Proteasome assembly chaperone 3 (Psmg3) in Rattus norvegicus [D3ZIU2]

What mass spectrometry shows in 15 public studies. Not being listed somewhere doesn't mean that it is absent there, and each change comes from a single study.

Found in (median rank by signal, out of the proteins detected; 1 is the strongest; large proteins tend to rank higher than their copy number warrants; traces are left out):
* INS-1E cells; no. 1300 of 6300 (2 studies, 1200 to 1300)
* cultured neuronal cells; no. 1400 of 6300 (1 study)
* spermatocytes; no. 1300 of 4300 (1 study)
* PC12 cells; no. 1200 of 3700 (2 studies, 1100 to 1300)
* spermatids; no. 1700 of 4200 (1 study)
* INS-1 cells; no. 2000 of 5000 (1 study)
* Sertoli cells; no. 2100 of 4400 (1 study)
* RCS cells; no. 2200 of 3400 (1 study)
* testis; no. 2900 of 5600 (1 study)
* astrocytes; no. 2400 of 3700 (1 study)
* heart primordium; no. 4400 of 7200 (1 study)
* hippocampus; no. 4300 of 6400 (2 studies, 3200 to 5300)
* spinal cord; no. 4500 of 7100 (1 study)
* primitive heart tube; no. 4700 of 7100 (1 study)

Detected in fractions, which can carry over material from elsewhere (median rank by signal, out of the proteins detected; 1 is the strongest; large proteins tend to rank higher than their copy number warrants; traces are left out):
* INS-1E cells, cytoplasm; no. 630 of 6800 (1 study)

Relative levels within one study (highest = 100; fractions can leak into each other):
* tumor cell spheroids 100, angiotumoroids 62, microvascular fragment spheroids 41
* fractions of INS-1E cells: cytoplasm 100, whole 34, nucleus 1, membranes 1

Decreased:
* angiotumoroid (tumor cells plus microvascular fragments) vs tumor cell spheroid — angiotumoroids of primary rat breast tumor cells co-cultured with adipose-derived microvascular fragments in low-attachment culture vs spheroids of primary rat breast tumor cells grown in low-attachment culture — 1.6x (n=4)

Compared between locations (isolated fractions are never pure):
* cytoplasm vs total lysate — Rattus norvegicus INS-1E cells — 2.3x higher (n=3)
* membrane fraction vs total lysate — Rattus norvegicus INS-1E cells — 32x lower (n=3)
* nucleus vs total lysate — Rattus norvegicus INS-1E cells — 24x lower (n=3)